Title: BPI fold containing family B member 2 (BPIFB2), Macaca mulatta

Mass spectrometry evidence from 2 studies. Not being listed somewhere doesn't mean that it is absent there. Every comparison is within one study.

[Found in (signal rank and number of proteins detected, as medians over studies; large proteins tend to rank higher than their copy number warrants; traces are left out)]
* seminal plasma | #220 of 1600 (1 study)

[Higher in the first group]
* gestation day 110 vs day 85, in albumin-depleted amniotic fluid from pregnant rhesus macaques: 6.3x (n=7)
* gestation day 135 vs day 85, in albumin-depleted amniotic fluid from pregnant rhesus macaques: 8.7x (n=7)
* gestation day 135 vs day 110, in albumin-depleted amniotic fluid from pregnant rhesus macaques: 1.5x (n=7)